## Hordeum vulgare F2CUI5 (Predicted protein)

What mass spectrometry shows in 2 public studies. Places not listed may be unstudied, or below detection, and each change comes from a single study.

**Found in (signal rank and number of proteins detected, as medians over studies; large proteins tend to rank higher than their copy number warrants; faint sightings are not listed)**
* shoot; #660 of 1800 (1 study)
* root tip; #1000 of 3900 (1 study)

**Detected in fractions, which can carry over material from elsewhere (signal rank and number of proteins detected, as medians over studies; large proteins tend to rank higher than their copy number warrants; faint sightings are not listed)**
* root tip, chromosome-depleted fraction; #680 of 4200 (1 study)